PG 15:0_16:0

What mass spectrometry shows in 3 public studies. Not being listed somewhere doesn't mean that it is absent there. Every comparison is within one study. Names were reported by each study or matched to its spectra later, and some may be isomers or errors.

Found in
bone (Homo sapiens): 1 study
feces (Mus musculus): 1 study
cultured cells (Mycoplasma mycoides): 1 study